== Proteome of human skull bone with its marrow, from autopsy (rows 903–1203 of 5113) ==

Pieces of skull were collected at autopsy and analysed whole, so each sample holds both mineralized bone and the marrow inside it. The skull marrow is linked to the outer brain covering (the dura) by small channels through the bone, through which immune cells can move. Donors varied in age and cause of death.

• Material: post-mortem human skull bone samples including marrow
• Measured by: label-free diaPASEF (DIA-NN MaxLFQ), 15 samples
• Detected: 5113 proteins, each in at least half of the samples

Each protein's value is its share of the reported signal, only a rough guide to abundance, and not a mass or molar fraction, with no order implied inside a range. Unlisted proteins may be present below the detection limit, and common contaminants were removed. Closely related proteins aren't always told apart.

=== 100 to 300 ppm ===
gene_name,accession,description
ABHD14B,Q96IU4,Putative protein-lysine deacylase ABHD14B
ACADM,P11310,"Medium-chain specific acyl-CoA dehydrogenase, mitochondrial"
ACSL1,P33121,Long-chain-fatty-acid--CoA ligase 1
ACTN3,Q08043,Alpha-actinin-3
ADD2,P35612,Beta-adducin
ADH1B,P00325,All-trans-retinol dehydrogenase [NAD(+)] ADH1B
ADSS2,P30520,Adenylosuccinate synthetase isozyme 2
AGT,P01019,Angiotensinogen
AKR7A2,O43488,Aflatoxin B1 aldehyde reductase member 2
ALDH1L1,O75891,Cytosolic 10-formyltetrahydrofolate dehydrogenase
ALPL,P05186,"Alkaline phosphatase, tissue-nonspecific isozyme"
AMPD3,Q01432,AMP deaminase 3
AP1B1,Q10567,AP-1 complex subunit beta-1
AP1M1,Q9BXS5,AP-1 complex subunit mu-1
APOC3,P02656,Apolipoprotein C-III
ARF4,P18085,ADP-ribosylation factor 4
ARG1,P05089,Arginase-1
ARPC5L,Q9BPX5,Actin-related protein 2/3 complex subunit 5-like protein
ASB6,Q9NWX5,Ankyrin repeat and SOCS box protein 6
ASS1,P00966,Argininosuccinate synthase
ATAD3B/ATAD3A,Q5T9A4,ATPase family AAA domain-containing protein 3B
ATP1A1,P05023,Sodium/potassium-transporting ATPase subunit alpha-1
ATP2A3,Q93084,Sarcoplasmic/endoplasmic reticulum calcium ATPase 3
ATP5F1E/ATP5F1EP2,P56381,"ATP synthase F(1) complex subunit epsilon, mitochondrial"
ATP6AP1,Q15904,V-type proton ATPase subunit S1
ATP6V0D1,P61421,V-type proton ATPase subunit d 1
ATP6V1B2,P21281,"V-type proton ATPase subunit B, brain isoform"
BLTP2,Q14667,Bridge-like lipid transfer protein family member 2
BRI3BP,Q8WY22,BRI3-binding protein
C1S,P09871,Complement C1s subcomponent
C5,P01031,Complement C5
C8orf58,Q8NAV2,Uncharacterized protein C8orf58
CACYBP,Q9HB71,Calcyclin-binding protein
CAND1,Q86VP6,Cullin-associated NEDD8-dissociated protein 1
CAPN2,P17655,Calpain-2 catalytic subunit
CASP3,P42574,Caspase-3
CBR1,P16152,Carbonyl reductase [NADPH] 1
CCT6B,Q92526,T-complex protein 1 subunit zeta-2
CD5L,O43866,CD5 antigen-like
CENPF,P49454,Centromere protein F
CES1,P23141,Liver carboxylesterase 1
CHI3L1,P36222,Chitinase-3-like protein 1
CHMP2A,O43633,Charged multivesicular body protein 2a
CHMP4B,Q9H444,Charged multivesicular body protein 4b
CHMP6,Q96FZ7,Charged multivesicular body protein 6
CISD2,Q8N5K1,CDGSH iron-sulfur domain-containing protein 2
CLEC3B,P05452,Tetranectin
CMPK1,P30085,UMP-CMP kinase
CNP,P09543,"2',3'-cyclic-nucleotide 3'-phosphodiesterase"
CNPY2,Q9Y2B0,Protein canopy homolog 2
COL11A1,P12107,Collagen alpha-1(XI) chain
COL18A1,P39060,Collagen alpha-1(XVIII) chain
COLGALT1,Q8NBJ5,Procollagen galactosyltransferase 1
COPS4,Q9BT78,COP9 signalosome complex subunit 4
COX6C,P09669,Cytochrome c oxidase subunit 6C
COX7A2,P14406,"Cytochrome c oxidase subunit 7A2, mitochondrial"
CPNE1,Q99829,Copine-1
CPVL,Q9H3G5,Probable serine carboxypeptidase CPVL
CRYAB,P02511,Alpha-crystallin B chain
CYB5A,P00167,Cytochrome b5
CYBA,P13498,Cytochrome b-245 light chain
CYBB,P04839,NADPH oxidase 2
CYCS,P99999,Cytochrome c
CYFIP1/CYFIP2,Q7L576,Cytoplasmic FMR1-interacting protein 1
CYRIB,Q9NUQ9,CYFIP-related Rac1 interactor B
DBI,P07108,Acyl-CoA-binding protein
DCAF11,Q8TEB1,DDB1- and CUL4-associated factor 11
DCTN2,Q13561,Dynactin subunit 2
DCXR,Q7Z4W1,L-xylulose reductase
DDI2,Q5TDH0,Protein DDI1 homolog 2
DDX5,P17844,Probable ATP-dependent RNA helicase DDX5
DKC1,O60832,H/ACA ribonucleoprotein complex subunit DKC1
DLAT,P10515,"Dihydrolipoyllysine-residue acetyltransferase component of pyruvate dehydrogenase complex, mitochondrial"
DLD,P09622,"Dihydrolipoyl dehydrogenase, mitochondrial"
DNAJA1,P31689,DnaJ homolog subfamily A member 1
DNAJA2,O60884,DnaJ homolog subfamily A member 2
DOCK2,Q92608,Dedicator of cytokinesis protein 2
DPP3,Q9NY33,Dipeptidyl peptidase 3
DPYSL3,Q14195,Dihydropyrimidinase-related protein 3
DST,Q03001,Dystonin
DTYMK,P23919,Thymidylate kinase
EFHD2,Q96C19,EF-hand domain-containing protein D2
EIF2S3,P41091,Eukaryotic translation initiation factor 2 subunit 3
EIF3C,Q99613,Eukaryotic translation initiation factor 3 subunit C
EIF3G,O75821,Eukaryotic translation initiation factor 3 subunit G
EIF3H,O15372,Eukaryotic translation initiation factor 3 subunit H
EIF3I,Q13347,Eukaryotic translation initiation factor 3 subunit I
EIF3L,Q9Y262,Eukaryotic translation initiation factor 3 subunit L
ELAVL1,Q15717,ELAV-like protein 1
EPPK1/PLEC,P58107,Epiplakin
FASN,P49327,Fatty acid synthase
FBL,P22087,rRNA 2'-O-methyltransferase fibrillarin
FEN1,P39748,Flap endonuclease 1
FH,P07954,"Fumarate hydratase, mitochondrial"
FKBP1A,P62942,Peptidyl-prolyl cis-trans isomerase FKBP1A
FLII,Q13045,Protein flightless-1 homolog
FUBP1,Q96AE4,Far upstream element-binding protein 1
GALK1,P51570,Galactokinase
GAR1,Q9NY12,H/ACA ribonucleoprotein complex subunit 1
GARS1,P41250,Glycine--tRNA ligase
GART,P22102,Trifunctional purine biosynthetic protein adenosine-3
GCLC,P48506,Glutamate--cysteine ligase catalytic subunit
GGT5,P36269,Glutathione hydrolase 5 proenzyme
GLOD4,Q9HC38,Glyoxalase domain-containing protein 4
GNAI2,P04899,Guanine nucleotide-binding protein G(i) subunit alpha-2
GNB1,P62873,Guanine nucleotide-binding protein G(I)/G(S)/G(T) subunit beta-1
GOLM1,Q8NBJ4,Golgi membrane protein 1
GOT1,P17174,"Aspartate aminotransferase, cytoplasmic"
GP1BB,P13224,Platelet glycoprotein Ib beta chain
GP9,P14770,Platelet glycoprotein IX
GPD2,P43304,"Glycerol-3-phosphate dehydrogenase, mitochondrial"
GSTM3,P21266,Glutathione S-transferase Mu 3
GYS1,P13807,"Glycogen [starch] synthase, muscle"
H6PD,O95479,GDH/6PGL endoplasmic bifunctional protein
HDGF,P51858,Hepatoma-derived growth factor
HERC1,Q15751,Probable E3 ubiquitin-protein ligase HERC1
HK3,P52790,Hexokinase-3
HLA-C,P10321,"HLA class I histocompatibility antigen, C alpha chain"
HNRNPAB,Q99729,Heterogeneous nuclear ribonucleoprotein A/B
HNRNPDL,O14979,Heterogeneous nuclear ribonucleoprotein D-like
HNRNPF,P52597,Heterogeneous nuclear ribonucleoprotein F
HTRA1,Q92743,Serine protease HTRA1
IFIT3,O14879,Interferon-induced protein with tetratricopeptide repeats 3
IGF2,P01344,Insulin-like growth factor 2
IGFBP1,P08833,Insulin-like growth factor-binding protein 1
IGLV7-46/IGLV7-43,A0A075B6I9,Immunoglobulin lambda variable 7-46
ILK,Q13418,Scaffold protein ILK
INA,Q16352,Alpha-internexin
KCNAB2,Q13303,Voltage-gated potassium channel subunit beta-2
KHSRP,Q92945,Far upstream element-binding protein 2
KIF21B,O75037,Kinesin-like protein KIF21B
LASP1,Q14847,LIM and SH3 domain protein 1
LGALS3BP,Q08380,Galectin-3-binding protein
LHPP,Q9H008,Phospholysine phosphohistidine inorganic pyrophosphate phosphatase
LRP1,Q07954,Prolow-density lipoprotein receptor-related protein 1
LSM8,O95777,U6 snRNA-associated Sm-like protein LSm8
LZIC,Q8WZA0,Protein LZIC
M6PR,P20645,Cation-dependent mannose-6-phosphate receptor
MAGOH/MAGOHB,P61326,Protein mago nashi homolog
MAGT1,Q9H0U3,Dolichyl-diphosphooligosaccharide--protein glycosyltransferase subunit MAGT1
MANF,P55145,Mesencephalic astrocyte-derived neurotrophic factor
MAP4K4,O95819,Mitogen-activated protein kinase kinase kinase kinase 4
MAT2B,Q9NZL9,Methionine adenosyltransferase 2 subunit beta
MCEMP1,Q8IX19,Mast cell-expressed membrane protein 1
MCM7,P33993,DNA replication licensing factor MCM7
MCTS1,Q9ULC4,Malignant T-cell-amplified sequence 1
MEPE,Q9NQ76,Matrix extracellular phosphoglycoprotein
METTL15,A6NJ78,12S rRNA N(4)-cytidine methyltransferase METTL15
MFGE8,Q08431,Lactadherin
MIF,P14174,Macrophage migration inhibitory factor
MLKL,Q8NB16,Mixed lineage kinase domain-like protein
MMP2,P08253,72 kDa type IV collagenase
MOGS,Q13724,Mannosyl-oligosaccharide glucosidase
MPP1,Q00013,55 kDa erythrocyte membrane protein
MYH10,P35580,Myosin-10
MYH3/MYH1/MYH7/…,P11055,Myosin-3
MYL1,P05976,"Myosin light chain 1/3, skeletal muscle isoform"
MYL3,P08590,Myosin light chain 3
MYLK,Q15746,"Myosin light chain kinase, smooth muscle"
MYO18A,Q92614,Unconventional myosin-XVIIIa
MYO1C,O00159,Unconventional myosin-Ic
MZB1,Q8WU39,Marginal zone B- and B1-cell-specific protein
NAGK,Q9UJ70,N-acetyl-D-glucosamine kinase
NAMPT,P43490,Nicotinamide phosphoribosyltransferase
NAPRT,Q6XQN6,Nicotinate phosphoribosyltransferase
NASP,P49321,Nuclear autoantigenic sperm protein
NCEH1,Q6PIU2,Neutral cholesterol ester hydrolase 1
NCLN,Q969V3,BOS complex subunit NCLN
NDUFA2,O43678,NADH dehydrogenase [ubiquinone] 1 alpha subcomplex subunit 2
NDUFB10,O96000,NADH dehydrogenase [ubiquinone] 1 beta subcomplex subunit 10
NDUFB4,O95168,NADH dehydrogenase [ubiquinone] 1 beta subcomplex subunit 4
NDUFB6,O95139,NADH dehydrogenase [ubiquinone] 1 beta subcomplex subunit 6
NECAP2,Q9NVZ3,Adaptin ear-binding coat-associated protein 2
NEDD8,Q15843,Ubiquitin-like protein NEDD8
NME2,P22392,Nucleoside diphosphate kinase B
NME2P1/NME2,O60361,Putative nucleoside diphosphate kinase
NPEPPS,P55786,Puromycin-sensitive aminopeptidase
NUMA1,Q14980,Nuclear mitotic apparatus protein 1
NUP210,Q8TEM1,Nuclear pore membrane glycoprotein 210
NUP93,Q8N1F7,Nuclear pore complex protein Nup93
OLA1,Q9NTK5,Obg-like ATPase 1
OLFM4,Q6UX06,Olfactomedin-4
OXSR1,O95747,Serine/threonine-protein kinase OSR1
PAFAH1B3,Q15102,Platelet-activating factor acetylhydrolase IB subunit alpha1
PCOLCE,Q15113,Procollagen C-endopeptidase enhancer 1
PDCD10,Q9BUL8,Programmed cell death protein 10
PDCD6,O75340,Programmed cell death protein 6
PDHB,P11177,"Pyruvate dehydrogenase E1 component subunit beta, mitochondrial"
PF4,P02776,Platelet factor 4
PFDN2,Q9UHV9,Prefoldin subunit 2
PFKL,P17858,"ATP-dependent 6-phosphofructokinase, liver type"
PGLS,O95336,6-phosphogluconolactonase
PGM2L1,Q6PCE3,"Glucose 1,6-bisphosphate synthase"
PI4KA,P42356,Phosphatidylinositol 4-kinase alpha
PLBD1,Q6P4A8,Phospholipase B-like 1
PLIN1,O60240,Perilipin-1
PML,P29590,Protein PML
PMVK,Q15126,Phosphomevalonate kinase
PNPO,Q9NVS9,Pyridoxine-5'-phosphate oxidase
POR,P16435,NADPH--cytochrome P450 reductase
POTEI/POTEKP,P0CG38,POTE ankyrin domain family member I
PPL,O60437,Periplakin
PPME1,Q9Y570,Protein phosphatase methylesterase 1
PPP1CC/PPP1CA/PPP1CB,P36873,Serine/threonine-protein phosphatase PP1-gamma catalytic subunit
PPP1R7,Q15435,Protein phosphatase 1 regulatory subunit 7
PPP2CB/PPP2CA,P62714,Serine/threonine-protein phosphatase 2A catalytic subunit beta isoform
PPP2R1A,P30153,Serine/threonine-protein phosphatase 2A 65 kDa regulatory subunit A alpha isoform
PPP3CA,Q08209,Protein phosphatase 3 catalytic subunit alpha
PRMT5,O14744,Protein arginine N-methyltransferase 5
PSMB7,Q99436,Proteasome subunit beta type-7
PSMB9,P28065,Proteasome subunit beta type-9
PSMC1,P62191,26S proteasome regulatory subunit 4
PSMC5,P62195,26S proteasome regulatory subunit 8
PSMD1,Q99460,26S proteasome non-ATPase regulatory subunit 1
PSMD11,O00231,26S proteasome non-ATPase regulatory subunit 11
PSMD13,Q9UNM6,26S proteasome non-ATPase regulatory subunit 13
PSMD3,O43242,26S proteasome non-ATPase regulatory subunit 3
PSMD5,Q16401,26S proteasome non-ATPase regulatory subunit 5
PSMD8,P48556,26S proteasome non-ATPase regulatory subunit 8
PSMD9,O00233,26S proteasome non-ATPase regulatory subunit 9
PSPC1,Q8WXF1,Paraspeckle component 1
PTGES3,Q15185,Prostaglandin E synthase 3
PURA,Q00577,Transcriptional activator protein Pur-alpha
PYGM,P11217,"Glycogen phosphorylase, muscle form"
RAB1A/RAB1B,P62820,Ras-related protein Rab-1A
RAB2A/RAB2B,P61019,Ras-related protein Rab-2A
RAP2A/RAP2B/RAP2C,P10114,Ras-related protein Rap-2a
RAP2B,P61225,Ras-related protein Rap-2b
RARS1,P54136,"Arginine--tRNA ligase, cytoplasmic"
RBM39,Q14498,RNA-binding protein 39
RCC2,Q9P258,Protein RCC2
RCN2,Q14257,Reticulocalbin-2
REXO2,Q9Y3B8,"Oligoribonuclease, mitochondrial"
RPA1,P27694,Replication protein A 70 kDa DNA-binding subunit
RPL18A,Q02543,Large ribosomal subunit protein eL20
RPL36A/RPL36AL,P83881,Large ribosomal subunit protein eL42
RPS12,P25398,Small ribosomal subunit protein eS12
SAP18,O00422,Histone deacetylase complex subunit SAP18
SCP2,P22307,Sterol carrier protein 2
SDHA,P31040,"Succinate dehydrogenase [ubiquinone] flavoprotein subunit, mitochondrial"
SDR39U1,Q9NRG7,Epimerase family protein SDR39U1
SEC11C,Q9BY50,Signal peptidase complex catalytic subunit SEC11C
SEC31A,O94979,Protein transport protein Sec31A
SEPTIN6/SEPTIN11,Q14141,Septin-6
SERPINB10,P48595,Serpin B10
SERPINF2,P08697,Alpha-2-antiplasmin
SF3B3,Q15393,Splicing factor 3B subunit 3
SHMT2,P34897,"Serine hydroxymethyltransferase, mitochondrial"
SLC25A24,Q6NUK1,Mitochondrial adenyl nucleotide antiporter SLC25A24
SMC3,Q9UQE7,Structural maintenance of chromosomes protein 3
SNRPA,P09012,U1 small nuclear ribonucleoprotein A
SNRPA1,P09661,U2 small nuclear ribonucleoprotein A'
SNRPD1,P62314,Small nuclear ribonucleoprotein Sm D1
SNRPD2,P62316,Small nuclear ribonucleoprotein Sm D2
SPAG9,O60271,C-Jun-amino-terminal kinase-interacting protein 4
SPCS3,P61009,Signal peptidase complex subunit 3
SPTLC1,O15269,Serine palmitoyltransferase 1
SQOR,Q9Y6N5,"Sulfide:quinone oxidoreductase, mitochondrial"
SSB,P05455,Lupus La protein
STAT1,P42224,Signal transducer and activator of transcription 1-alpha/beta
STAT5A/STAT5B,P42229,Signal transducer and activator of transcription 5A
STOML2,Q9UJZ1,"Stomatin-like protein 2, mitochondrial"
STT3B,Q8TCJ2,Dolichyl-diphosphooligosaccharide--protein glycosyltransferase subunit STT3B
SUCLG1,P53597,"Succinate--CoA ligase [ADP/GDP-forming] subunit alpha, mitochondrial"
SUMO3,P55854,Small ubiquitin-related modifier 3
SUN2,Q9UH99,SUN domain-containing protein 2
SYNCRIP,O60506,Heterogeneous nuclear ribonucleoprotein Q
SYNE1,Q8NF91,Nesprin-1
SYNE3,Q6ZMZ3,Nesprin-3
TARS1,P26639,"Threonine--tRNA ligase 1, cytoplasmic"
TGFB1,P01137,Transforming growth factor beta-1 proprotein
TIMM10,P62072,Mitochondrial import inner membrane translocase subunit Tim10
TIMM44,O43615,Mitochondrial import inner membrane translocase subunit TIM44
TJP2,Q9UDY2,Tight junction protein 2
TMED4,Q7Z7H5,Transmembrane emp24 domain-containing protein 4
TMEM30A,Q9NV96,Cell cycle control protein 50A
TMSB4X,P62328,Thymosin beta-4
TNS2,Q63HR2,Tensin-2
TOLLIP,Q9H0E2,Toll-interacting protein
TOP2A,P11388,DNA topoisomerase 2-alpha
TOR1AIP1,Q5JTV8,Torsin-1A-interacting protein 1
TPD52L2,O43399,Tumor protein D54
TRA2B,P62995,Transformer-2 protein homolog beta
TRAPPC3,O43617,Trafficking protein particle complex subunit 3
TRIM69,Q86WT6,E3 ubiquitin-protein ligase TRIM69
TST,Q16762,Thiosulfate sulfurtransferase
TUBB2A/TUBB2B,Q13885,Tubulin beta-2A chain
U2AF1,Q01081,Splicing factor U2AF 35 kDa subunit
UBAC1,Q9BSL1,Ubiquitin-associated domain-containing protein 1
UFC1,Q9Y3C8,Ubiquitin-fold modifier-conjugating enzyme 1
UQCRC2,P22695,"Cytochrome b-c1 complex subunit 2, mitochondrial"
UQCRQ,O14949,Cytochrome b-c1 complex subunit 8
USP15,Q9Y4E8,Ubiquitin carboxyl-terminal hydrolase 15
VAC14,Q08AM6,Protein VAC14 homolog
VPS11,Q9H270,Vacuolar protein sorting-associated protein 11 homolog
VPS13B,Q7Z7G8,Intermembrane lipid transfer protein VPS13B
VPS26A,O75436,Vacuolar protein sorting-associated protein 26A
VPS35,Q96QK1,Vacuolar protein sorting-associated protein 35
VTA1,Q9NP79,Vacuolar protein sorting-associated protein VTA1 homolog
WBP2,Q969T9,WW domain-binding protein 2
YLPM1,P49750,YLP motif-containing protein 1